## Proteins of abdominal subcutaneous adipose tissue from people with severe obesity (rows 1–561 of 2244)

Subcutaneous fat was biopsied from the abdominal wall of adults with class II–III obesity during bariatric surgery. Whole tissue pieces, with visible vessels removed, were lysed and analysed by label-free mass spectrometry. A spectral library built from isolated adipocytes was used to deepen coverage beyond the abundant blood proteins.

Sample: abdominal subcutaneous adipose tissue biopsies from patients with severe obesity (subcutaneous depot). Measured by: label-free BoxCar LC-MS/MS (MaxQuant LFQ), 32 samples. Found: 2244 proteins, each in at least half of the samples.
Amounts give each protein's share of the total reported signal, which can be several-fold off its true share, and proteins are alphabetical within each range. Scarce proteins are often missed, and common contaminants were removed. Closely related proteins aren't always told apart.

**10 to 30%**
Symbol,Protein name
ALB,Albumin
HBA1,Hemoglobin subunit alpha
HBB,Hemoglobin subunit beta

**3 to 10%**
Gene,Protein name
VIM,Vimentin

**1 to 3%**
Symbol,Name
ACTG1,"Actin, cytoplasmic 2"
ANXA2/ANXA2P2,Annexin A2
AOC3,Amine oxidase [copper-containing] 3
COL6A3,Collagen alpha-3(VI) chain
PLIN4,Perilipin-4

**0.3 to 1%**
Symbol,Protein name
ADH1B,All-trans-retinol dehydrogenase [NAD(+)] ADH1B
AHNAK,Neuroblast differentiation-associated protein AHNAK
ANXA1,Annexin A1
ANXA5,Annexin A5
ANXA6,Annexin A6
APOA1,Apolipoprotein A-I
C3,Complement C3
CA1,Carbonic anhydrase 1
CD36,Platelet glycoprotein 4
COL1A1,Collagen alpha-1(I) chain
COL1A2,Collagen alpha-2(I) chain
COL6A1,Collagen alpha-1(VI) chain
COL6A2,Collagen alpha-2(VI) chain
CRYAB,Alpha-crystallin B chain
EHD2,EH domain-containing protein 2
FABP4,"Fatty acid-binding protein, adipocyte"
FASN,Fatty acid synthase
FGA,Fibrinogen alpha chain
FGG,Fibrinogen gamma chain
GPD1,"Glycerol-3-phosphate dehydrogenase [NAD(+)], cytoplasmic"
H2AC20/H2AC18,Histone H2A type 2-C
H3-3A,Histone H3.3
H4C1,Histone H4
HBD,Hemoglobin subunit delta
HP,Haptoglobin
HSPG2,Basement membrane-specific heparan sulfate proteoglycan core protein
IGHG1,Immunoglobulin heavy constant gamma 1
IGKC,Immunoglobulin kappa constant
LMNA,Prelamin-A/C
MYH9,Myosin-9
PLIN1,Perilipin-1
SERPINA1,Alpha-1-antitrypsin
SPTAN1,"Spectrin alpha chain, non-erythrocytic 1"
SPTBN1,"Spectrin beta chain, non-erythrocytic 1"
TF,Serotransferrin

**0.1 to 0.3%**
Gene name,Protein name
A2M,Alpha-2-macroglobulin
ACSL1,Long-chain-fatty-acid--CoA ligase 1
ACTC1,"Actin, alpha cardiac muscle 1"
ACTN1,Alpha-actinin-1
AKR1C1,Aldo-keto reductase family 1 member C1
ALDH2,"Aldehyde dehydrogenase, mitochondrial"
ALDOA,Fructose-bisphosphate aldolase A
APOB,Apolipoprotein B-100
ATP5F1A,"ATP synthase F(1) complex subunit alpha, mitochondrial"
ATP5F1B,"ATP synthase F(1) complex subunit beta, mitochondrial"
CAT,Catalase
CAV1,Caveolin-1
CAVIN1,Caveolae-associated protein 1
CES1,Liver carboxylesterase 1
COL3A1,Collagen alpha-1(III) chain
COL4A1,Collagen alpha-1(IV) chain
COL4A2,Collagen alpha-2(IV) chain
DCN,Decorin
EEF1A1/EEF1A1P5,Elongation factor 1-alpha 1
ENO1,Alpha-enolase
EPHX1,Epoxide hydrolase 1
FBN1,Fibrillin-1
FGB,Fibrinogen beta chain
FLNA,Filamin-A
FN1,Fibronectin
GAPDH,Glyceraldehyde-3-phosphate dehydrogenase
H2BC9/H2BC18,Histone H2B type 1-H
HPX,Hemopexin
HSPB6,Heat shock protein beta-6
IGHA1,Immunoglobulin heavy constant alpha 1
IGHG2,Immunoglobulin heavy constant gamma 2
IGLC2,Immunoglobulin lambda constant 2
iRT-fusion-cRAP,
LAMA4,Laminin subunit alpha-4
LAMB2,Laminin subunit beta-2
LAMC1,Laminin subunit gamma-1
LDHA,L-lactate dehydrogenase A chain
LDHB,L-lactate dehydrogenase B chain
LGALS1,Galectin-1
LIPE,Hormone-sensitive lipase
LUM,Lumican
MCAM,Cell surface glycoprotein MUC18
MSN,Moesin
MYO1C,Unconventional myosin-Ic
P4HB,Protein disulfide-isomerase
PLEC,Plectin
POSTN,Periostin
PRDX2,Peroxiredoxin-2
PRELP,Prolargin
S100A6,Protein S100-A6
SLC4A1,Band 3 anion transport protein
TKT,Transketolase
TLN1,Talin-1
TLN2,Talin-2
TUBA1B,Tubulin alpha-1B chain
TUBB2B,Tubulin beta-2B chain
UGP2,UTP--glucose-1-phosphate uridylyltransferase
VCL,Vinculin
YWHAE,14-3-3 protein epsilon
YWHAZ,14-3-3 protein zeta/delta

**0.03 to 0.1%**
Symbol,Protein name
ACAA2,"3-ketoacyl-CoA thiolase, mitochondrial"
ACADVL,"Very long-chain specific acyl-CoA dehydrogenase, mitochondrial"
ACAT1,"Acetyl-CoA acetyltransferase, mitochondrial"
ACO1,Cytoplasmic aconitate hydratase
ACTN4,Alpha-actinin-4
AHSG,Alpha-2-HS-glycoprotein
AKR1C2,Aldo-keto reductase family 1 member C2
ALDH1A1,Aldehyde dehydrogenase 1A1
ALDH9A1,4-trimethylaminobutyraldehyde dehydrogenase
ALDOC,Fructose-bisphosphate aldolase C
ANK1,Ankyrin-1
APMAP,Adipocyte plasma membrane-associated protein
APOA2,Apolipoprotein A-II
APOA4,Apolipoprotein A-IV
APOE,Apolipoprotein E
ASPH,Aspartyl/asparaginyl beta-hydroxylase
ASS1,Argininosuccinate synthase
BCAP31,B-cell receptor-associated protein 31
BLVRB,Flavin reductase (NADPH)
C4B,Complement C4-B
CA2,Carbonic anhydrase 2
CALM3/CALM2/CALM1,Calmodulin-3
CALR,Calreticulin
CANX,Calnexin
CAVIN2,Caveolae-associated protein 2
CAVIN3,Caveolae-associated protein 3
CFB,Complement factor B
CFL1,Cofilin-1
CLTC,Clathrin heavy chain 1
COL15A1,Collagen alpha-1(XV) chain
COL18A1,Collagen alpha-1(XVIII) chain
CP,Ceruloplasmin
CS,"Citrate synthase, mitochondrial"
CTSD,Cathepsin D
CYB5A,Cytochrome b5
CYB5R3,NADH-cytochrome b5 reductase 3
DYNC1H1,Cytoplasmic dynein 1 heavy chain 1
EEF2,Elongation factor 2
ESYT1,Extended synaptotagmin-1
F13A1,Coagulation factor XIII A chain
FABP5,Fatty acid-binding protein 5
FAH,Fumarylacetoacetase
FERMT2,Fermitin family homolog 2
FHL1,Four and a half LIM domains protein 1
FLNB,Filamin-B
FTL,Ferritin light chain
GANAB,Neutral alpha-glucosidase AB
GC,Vitamin D-binding protein
GDI2,Rab GDP dissociation inhibitor beta
GNAI1,Guanine nucleotide-binding protein G(i) subunit alpha-1
GNB1,Guanine nucleotide-binding protein G(I)/G(S)/G(T) subunit beta-1
GPI,Glucose-6-phosphate isomerase
GSN,Gelsolin
GSTP1,Glutathione S-transferase P
H1-2,Histone H1.2
HACL1,2-hydroxyacyl-CoA lyase 1
HADHA,"Trifunctional enzyme subunit alpha, mitochondrial"
HADHB,"Trifunctional enzyme subunit beta, mitochondrial"
HSP90AA1,Heat shock protein HSP 90-alpha
HSP90B1,Endoplasmin
HSPA1B/HSPA1A,Heat shock 70 kDa protein 1B
HSPA5,Endoplasmic reticulum chaperone BiP
HSPA8,Heat shock cognate 71 kDa protein
HSPB1,Heat shock protein beta-1
HSPD1,"60 kDa heat shock protein, mitochondrial"
IDH1,Isocitrate dehydrogenase [NADP] cytoplasmic
IGHG3,Immunoglobulin heavy constant gamma 3
IGHM,Immunoglobulin heavy constant mu
ILK,Scaffold protein ILK
IQGAP1,Ras GTPase-activating-like protein IQGAP1
ITGB1,Integrin beta-1
ITPR2,"Inositol 1,4,5-trisphosphate-gated calcium channel ITPR2"
LAMB1,Laminin subunit beta-1
LGALS3,Galectin-3
MAOA,Amine oxidase [flavin-containing] A
MDH1,"Malate dehydrogenase, cytoplasmic"
MGLL,Monoglyceride lipase
MTHFD1,"C-1-tetrahydrofolate synthase, cytoplasmic"
MYL6,Myosin light polypeptide 6
NID1,Nidogen-1
NID2,Nidogen-2
NME2,Nucleoside diphosphate kinase B
OGN,Mimecan
ORM1,Alpha-1-acid glycoprotein 1
PCYOX1,Prenylcysteine oxidase 1
PDIA3,Protein disulfide-isomerase A3
PEBP1,Phosphatidylethanolamine-binding protein 1
PFN1,Profilin-1
PGAM1,Phosphoglycerate mutase 1
PGD,"6-phosphogluconate dehydrogenase, decarboxylating"
PGK1,Phosphoglycerate kinase 1
PGM1,Phosphoglucomutase-1
PKM,Pyruvate kinase PKM
PPIA,Peptidyl-prolyl cis-trans isomerase A
PPIB,Peptidyl-prolyl cis-trans isomerase B
PRDX1,Peroxiredoxin-1
PRDX6,Peroxiredoxin-6
PRXL2A,Peroxiredoxin-like 2A
PYGL,"Glycogen phosphorylase, liver form"
RAB1B/RAB1C,Ras-related protein Rab-1B
RETSAT,"All-trans-retinol 13,14-reductase"
RPS27A/UBA52/UBB/…,Ubiquitin-ribosomal protein eS31 fusion protein
RTN4,Reticulon-4
S100A10,Protein S100-A10
S100A11,Protein S100-A11
S100A4,Protein S100-A4
SEC63,Translocation protein SEC63 homolog
SELENBP1,Methanethiol oxidase
SERPINA3,Alpha-1-antichymotrypsin
SERPINH1,Serpin H1
SLC25A3,Solute carrier family 25 member 3
SLC25A6,ADP/ATP translocase 3
SOD2,"Superoxide dismutase [Mn], mitochondrial"
SOD3,Extracellular superoxide dismutase [Cu-Zn]
SORBS1,Sorbin and SH3 domain-containing protein 1
SPTA1,"Spectrin alpha chain, erythrocytic 1"
SPTB,"Spectrin beta chain, erythrocytic"
STOM,Stomatin
TAGLN,Transgelin
TGFBI,Transforming growth factor-beta-induced protein ig-h3
TNS1,Tensin-1
TPI1,Triosephosphate isomerase
TPM4,Tropomyosin alpha-4 chain
TPSAB1/TPSB2,Tryptase alpha/beta-1
TTR,Transthyretin
TUBB4B,Tubulin beta-4B chain
VAT1,Synaptic vesicle membrane protein VAT-1 homolog
VCP,Transitional endoplasmic reticulum ATPase
VWF,von Willebrand factor
YWHAB,14-3-3 protein beta/alpha
YWHAG,14-3-3 protein gamma

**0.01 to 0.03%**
Gene,Protein name
A1BG,Alpha-1B-glycoprotein
ABHD14B,Putative protein-lysine deacylase ABHD14B
ACACB,Acetyl-CoA carboxylase 2
ACADS,"Short-chain specific acyl-CoA dehydrogenase, mitochondrial"
ACO2,"Aconitate hydratase, mitochondrial"
ACOT1,Acyl-coenzyme A thioesterase 1
ADH1C,Alcohol dehydrogenase 1C
ADH5,Alcohol dehydrogenase class-3
AHCY,Adenosylhomocysteinase
AK1,Adenylate kinase isoenzyme 1
AKAP12,A-kinase anchor protein 12
AKR1C3,Aldo-keto reductase family 1 member C3
ALAD,Delta-aminolevulinic acid dehydratase
ALDH3A2,Aldehyde dehydrogenase family 3 member A2
ALDH4A1,"Delta-1-pyrroline-5-carboxylate dehydrogenase, mitochondrial"
ANXA11,Annexin A11
ANXA4,Annexin A4
ANXA7,Annexin A7
APOC1,Apolipoprotein C-I
APOC3,Apolipoprotein C-III
APOD,Apolipoprotein D
APOH,Beta-2-glycoprotein 1
ARF4,ADP-ribosylation factor 4
ARL6IP5,PRA1 family protein 3
ARPC2,Actin-related protein 2/3 complex subunit 2
ASAH1,Acid ceramidase
ASPN,Asporin
ATL3,Atlastin-3
ATP2B4,Plasma membrane calcium-transporting ATPase 4
ATP5F1C,"ATP synthase F(1) complex subunit gamma, mitochondrial"
ATP5PB,"ATP synthase peripheral stalk subunit b, mitochondrial"
ATP5PO,"ATP synthase peripheral stalk subunit OSCP, mitochondrial"
B2M,Beta-2-microglobulin
BGN,Biglycan
C4BPA,C4b-binding protein alpha chain
CALB2,Calretinin
CAND1,Cullin-associated NEDD8-dissociated protein 1
CAP1,Adenylyl cyclase-associated protein 1
CAPN1,Calpain-1 catalytic subunit
CAPNS1,Calpain small subunit 1
CAPZA2,F-actin-capping protein subunit alpha-2
CAPZB,F-actin-capping protein subunit beta
CAV2,Caveolin-2
CCT2,T-complex protein 1 subunit beta
CCT3,T-complex protein 1 subunit gamma
CCT4,T-complex protein 1 subunit delta
CCT5,T-complex protein 1 subunit epsilon
CCT7,T-complex protein 1 subunit eta
CCT8,T-complex protein 1 subunit theta
CDC42,Cell division control protein 42 homolog
CFH,Complement factor H
CLIC1,Chloride intracellular channel protein 1
CLU,Clusterin
CMA1,Chymase
COL5A2,Collagen alpha-2(V) chain
COL5A3,Collagen alpha-3(V) chain
COMT,Catechol O-methyltransferase
COX4I1,"Cytochrome c oxidase subunit 4 isoform 1, mitochondrial"
CPA3,Mast cell carboxypeptidase A
CPM,Carboxypeptidase M
CSTB,Cystatin-B
CTSG,Cathepsin G
DDAH2,Putative hydrolase DDAH2
DECR1,"2,4-dienoyl-CoA reductase [(3E)-enoyl-CoA-producing], mitochondrial"
DLAT,"Dihydrolipoyllysine-residue acetyltransferase component of pyruvate dehydrogenase complex, mitochondrial"
DLD,"Dihydrolipoyl dehydrogenase, mitochondrial"
DLST,"Dihydrolipoyllysine-residue succinyltransferase component of 2-oxoglutarate dehydrogenase complex, mitochondrial"
DMD,Dystrophin
DPT,Dermatopontin
DPYSL2,Dihydropyrimidinase-related protein 2
DYNC2H1,Cytoplasmic dynein 2 heavy chain 1
ECH1,"Delta(3,5)-Delta(2,4)-dienoyl-CoA isomerase, mitochondrial"
ECHDC1,Ethylmalonyl-CoA decarboxylase
ECHS1,"Enoyl-CoA hydratase, mitochondrial"
EHD1,EH domain-containing protein 1
EHD4,EH domain-containing protein 4
EIF4A2,Eukaryotic initiation factor 4A-II
EIF5A/EIF5AL1,Eukaryotic translation initiation factor 5A-1
EMILIN1,EMILIN-1
EPB41L2,Band 4.1-like protein 2
EPB42,Protein 4.2
ERAP1,Endoplasmic reticulum aminopeptidase 1
ETFA,"Electron transfer flavoprotein subunit alpha, mitochondrial"
FH,"Fumarate hydratase, mitochondrial"
FTH1,Ferritin heavy chain
G6PD,Glucose-6-phosphate 1-dehydrogenase
GBE1,"1,4-alpha-glucan-branching enzyme"
GLUD1,"Glutamate dehydrogenase 1, mitochondrial"
GNA13,Guanine nucleotide-binding protein subunit alpha-13
GNAI2,Guanine nucleotide-binding protein G(i) subunit alpha-2
GNAS,Guanine nucleotide-binding protein G(s) subunit alpha isoforms XLas
GNG2,Guanine nucleotide-binding protein G(I)/G(S)/G(O) subunit gamma-2
GPX1,Glutathione peroxidase 1
GPX4,Phospholipid hydroperoxide glutathione peroxidase GPX4
GSTO1,Glutathione S-transferase omega-1
GULP1,PTB domain-containing engulfment adapter protein 1
H1-0,Histone H1.0
H3-7,Histone H3-7
HADH,"Hydroxyacyl-coenzyme A dehydrogenase, mitochondrial"
HBG1,Hemoglobin subunit gamma-1
HNRNPA1/HNRNPA1L2/HNRNPA1L3,Heterogeneous nuclear ribonucleoprotein A1
HNRNPA2B1,Heterogeneous nuclear ribonucleoproteins A2/B1
HNRNPA3,Heterogeneous nuclear ribonucleoprotein A3
HNRNPK,Heterogeneous nuclear ribonucleoprotein K
HNRNPU,Heterogeneous nuclear ribonucleoprotein U
HRG,Histidine-rich glycoprotein
HSP90AB1,Heat shock protein HSP 90-beta
HSPA12A,Heat shock 70 kDa protein 12A
HSPA9,"Stress-70 protein, mitochondrial"
HSPE1,"10 kDa heat shock protein, mitochondrial"
IGHG4,Immunoglobulin heavy constant gamma 4
IGKV3-20,Immunoglobulin kappa variable 3-20
IGLL5/IGLC1,Immunoglobulin lambda-like polypeptide 5
IMMT,MICOS complex subunit MIC60
IPO5,Importin-5
ITGA1,Integrin alpha-1
ITGA7,Integrin alpha-7
ITIH1,Inter-alpha-trypsin inhibitor heavy chain H1
ITIH2,Inter-alpha-trypsin inhibitor heavy chain H2
ITIH4,Inter-alpha-trypsin inhibitor heavy chain H4
ITIH5,Inter-alpha-trypsin inhibitor heavy chain H5
KANK2,KN motif and ankyrin repeat domain-containing protein 2
KNG1,Kininogen-1
KPNB1,Importin subunit beta-1
LAMA5,Laminin subunit alpha-5
LAP3,Cytosol aminopeptidase
LCP1,Plastin-2
LIMS1,LIM and senescent cell antigen-like-containing domain protein 1
LMNB2,Lamin-B2
LRP1,Prolow-density lipoprotein receptor-related protein 1
MAOB,Amine oxidase [flavin-containing] B
MAP4,Microtubule-associated protein 4
MAPK1,Mitogen-activated protein kinase 1
MDH2,"Malate dehydrogenase, mitochondrial"
MFAP4,Microfibril-associated glycoprotein 4
MFAP5,Microfibrillar-associated protein 5
MGST1,Microsomal glutathione S-transferase 1
MT-CO2,Cytochrome c oxidase subunit 2
MTCH2,Mitochondrial carrier homolog 2
MVP,Major vault protein
MYH10,Myosin-10
MYH14,Myosin-14
MYL12A/MYL12B,Myosin regulatory light chain 12A
MYOF,Myoferlin
NCL,Nucleolin
NNT,"NAD(P) transhydrogenase, mitochondrial"
NQO1,NAD(P)H dehydrogenase [quinone] 1
OGDH,2-oxoglutarate dehydrogenase complex component E1
ORM2,Alpha-1-acid glycoprotein 2
PARK7,Parkinson disease protein 7
PARVA,Alpha-parvin
PC,"Pyruvate carboxylase, mitochondrial"
PCBP1,Poly(rC)-binding protein 1
PDCD6IP,Programmed cell death 6-interacting protein
PDHB,"Pyruvate dehydrogenase E1 component subunit beta, mitochondrial"
PDIA6,Protein disulfide-isomerase A6
PDXK,Pyridoxal kinase
PGRMC1,Membrane-associated progesterone receptor component 1
PGRMC2,Membrane-associated progesterone receptor component 2
PHB1,Prohibitin 1
PHB2,Prohibitin-2
PLG,Plasminogen
PLS3,Plastin-3
PPA1,Inorganic pyrophosphatase
PPP2R1A,Serine/threonine-protein phosphatase 2A 65 kDa regulatory subunit A alpha isoform
PRDX3,"Thioredoxin-dependent peroxide reductase, mitochondrial"
PRDX5,"Peroxiredoxin-5, mitochondrial"
PRKACA,cAMP-dependent protein kinase catalytic subunit alpha
PRKAR2A,cAMP-dependent protein kinase type II-alpha regulatory subunit
PRKAR2B,cAMP-dependent protein kinase type II-beta regulatory subunit
PSAP,Prosaposin
PSMD2,26S proteasome non-ATPase regulatory subunit 2
PSME1,Proteasome activator complex subunit 1
PYGB,"Glycogen phosphorylase, brain form"
QDPR,Dihydropteridine reductase
RAB11B,Ras-related protein Rab-11B
RAB14,Ras-related protein Rab-14
RAB2A,Ras-related protein Rab-2A
RAB5C,Ras-related protein Rab-5C
RAB7A,Ras-related protein Rab-7a
RAC1,Ras-related C3 botulinum toxin substrate 1
RAD23B,UV excision repair protein RAD23 homolog B
RALA,Ras-related protein Ral-A
RAN,GTP-binding nuclear protein Ran
RAP1B,Ras-related protein Rap-1b
RDH5,Retinol dehydrogenase 5
RHOA,Transforming protein RhoA
RNH1,Ribonuclease inhibitor
RPL4,Large ribosomal subunit protein uL4
RPLP0/RPLP0P6,Large ribosomal subunit protein uL10
RPN1,Dolichyl-diphosphooligosaccharide--protein glycosyltransferase subunit 1
RPS18,Small ribosomal subunit protein uS13
RPS3,Small ribosomal subunit protein uS3
RPS4X,"Small ribosomal subunit protein eS4, X isoform"
RPSA,Small ribosomal subunit protein uS2
RRAS,Ras-related protein R-Ras
RSU1,Ras suppressor protein 1
RTN3,Reticulon-3
S100A13,Protein S100-A13
S100A8,Protein S100-A8
SAR1A,Small COPII coat GTPase SAR1A
SDHA,"Succinate dehydrogenase [ubiquinone] flavoprotein subunit, mitochondrial"
SEC22B,Vesicle-trafficking protein SEC22b
SEPTIN11,Septin-11
SEPTIN7,Septin-7
SERPINC1,Antithrombin-III
SERPINF1,Pigment epithelium-derived factor
SERPING1,Plasma protease C1 inhibitor
SLC25A1,"Tricarboxylate transport protein, mitochondrial"
SNCG,Gamma-synuclein
SOD1,Superoxide dismutase [Cu-Zn]
SRI,Sorcin
ST13/ST13P5/ST13P4,Hsc70-interacting protein
SYNM,Synemin
TAGLN2,Transgelin-2
TALDO1,Transaldolase
TCP1,T-complex protein 1 subunit alpha
TECR,Very-long-chain enoyl-CoA reductase
TINAGL1,Tubulointerstitial nephritis antigen-like
TMEM43,Transmembrane protein 43
TNXB,Tenascin-X
TPM1,Tropomyosin alpha-1 chain
TPM3,Tropomyosin alpha-3 chain
TPP1,Tripeptidyl-peptidase 1
TSPO,Translocator protein
TUBB,Tubulin beta chain
TUBB6,Tubulin beta-6 chain
TUFM,"Elongation factor Tu, mitochondrial"
TXN,Thioredoxin
TXNDC5,Thioredoxin domain-containing protein 5
TYMP,Thymidine phosphorylase
UBA1,Ubiquitin-like modifier-activating enzyme 1
UBE2N/UBE2NL,Ubiquitin-conjugating enzyme E2 N
UCHL1,Ubiquitin carboxyl-terminal hydrolase isozyme L1
UQCRC1,"Cytochrome b-c1 complex subunit 1, mitochondrial"
UQCRC2,"Cytochrome b-c1 complex subunit 2, mitochondrial"
UTRN,Utrophin
VDAC1,Non-selective voltage-gated ion channel VDAC1
VDAC2,Non-selective voltage-gated ion channel VDAC2
VPS35,Vacuolar protein sorting-associated protein 35
VTN,Vitronectin
WDR1,WD repeat-containing protein 1

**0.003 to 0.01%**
Symbol,Name
ACTR3,Actin-related protein 3
AIFM1,"Apoptosis-inducing factor 1, mitochondrial"
AKR1A1,Aldo-keto reductase family 1 member A1
AP2B1,AP-2 complex subunit beta
APCS,Serum amyloid P-component
ARF1/ARF3,ADP-ribosylation factor 1
ATP2A2,Sarcoplasmic/endoplasmic reticulum calcium ATPase 2
ATP5PD,"ATP synthase peripheral stalk subunit d, mitochondrial"
AZGP1,Zinc-alpha-2-glycoprotein
BPGM,Bisphosphoglycerate mutase
CAPN2,Calpain-2 catalytic subunit
CBR1,Carbonyl reductase [NADPH] 1
CD59,CD59 glycoprotein
COL6A6,Collagen alpha-6(VI) chain
CPNE3,Copine-3
CSPG4,Chondroitin sulfate proteoglycan 4
CYCS,Cytochrome c
DAZAP1,DAZ-associated protein 1
DCTN1,Dynactin subunit 1
DCXR,L-xylulose reductase
DDT/DDTL,D-dopachrome decarboxylase
EEA1,Early endosome antigen 1
EEF1D,Elongation factor 1-delta
EEF1G,Elongation factor 1-gamma
EPB41,Protein 4.1
ESD,S-formylglutathione hydrolase
F2,Prothrombin
GLIPR2,Golgi-associated plant pathogenesis-related protein 1
GSTM3,Glutathione S-transferase Mu 3
H2AZ2/H2AZ1,Histone H2A.V
H2BC17,Histone H2B type 1-O
HIBCH,"3-hydroxyisobutyryl-CoA hydrolase, mitochondrial"
HK1,Hexokinase-1
HLA-A,"HLA class I histocompatibility antigen, A alpha chain"
HNRNPC,Heterogeneous nuclear ribonucleoproteins C1/C2
HSD17B10,3-hydroxyacyl-CoA dehydrogenase type-2
HSD17B4,Peroxisomal multifunctional enzyme type 2
IDH2,"Isocitrate dehydrogenase [NADP], mitochondrial"
ISOC1,Isochorismatase domain-containing protein 1
KCTD12,BTB/POZ domain-containing protein KCTD12
ME1,NADP-dependent malic enzyme
MGST3,"Glutathione S-transferase 3, mitochondrial"
NME1,Nucleoside diphosphate kinase A
NPM1,Nucleophosmin
OXCT1,"Succinyl-CoA:3-ketoacid coenzyme A transferase 1, mitochondrial"
PDHA1,"Pyruvate dehydrogenase E1 component subunit alpha, somatic form, mitochondrial"
PFKL,"ATP-dependent 6-phosphofructokinase, liver type"
PHGDH,D-3-phosphoglycerate dehydrogenase
PNP,Purine nucleoside phosphorylase
PRDX4,Peroxiredoxin-4
PRKCSH,Glucosidase 2 subunit beta
PSMA1,Proteasome subunit alpha type-1
PSMA3,Proteasome subunit alpha type-3
PSMA5,Proteasome subunit alpha type-5
PSMA7,Proteasome subunit alpha type-7
PSMD12,26S proteasome non-ATPase regulatory subunit 12
RAB6B,Ras-related protein Rab-6B
RACK1,Small ribosomal subunit protein RACK1
RPL10A,Large ribosomal subunit protein uL1
RPL13,Large ribosomal subunit protein eL13
RPL13A,Large ribosomal subunit protein uL13
RPL27,Large ribosomal subunit protein eL27
RPL6,Large ribosomal subunit protein eL6
RPL7,Large ribosomal subunit protein uL30
RPL7A,Large ribosomal subunit protein eL8
RPLP2,Large ribosomal subunit protein P2
RPN2,Dolichyl-diphosphooligosaccharide--protein glycosyltransferase subunit 2
RPS16,Small ribosomal subunit protein uS9
RPS3A,Small ribosomal subunit protein eS1
S100A9,Protein S100-A9
SAA4,Serum amyloid A-4 protein
SEPTIN2,Septin-2
SERPINB1,Leukocyte elastase inhibitor
SERPIND1,Heparin cofactor 2
SH3GLB1,Endophilin-B1
SND1,Staphylococcal nuclease domain-containing protein 1
STIP1,Stress-induced-phosphoprotein 1
SULT1A1,Sulfotransferase 1A1
SURF4,Surfeit locus protein 4
SYNE1,Nesprin-1
SYNPO,Synaptopodin
TMT1A,Thiol S-methyltransferase TMT1A
WARS1,"Tryptophan--tRNA ligase, cytoplasmic"
YWHAQ,14-3-3 protein theta

Haemoglobin chains and albumin lead the list because adipose tissue is richly vascularised and retains blood and interstitial fluid. Below them sit the lipid-droplet coat proteins perilipin-1 and perilipin-4, the fatty-acid carrier FABP4, CD36, the lipogenic enzyme FASN and AOC3, all typical of adipocytes. Collagen VI chains, the basement-membrane proteoglycan perlecan (HSPG2) and lumican reflect the extracellular matrix that surrounds each fat cell.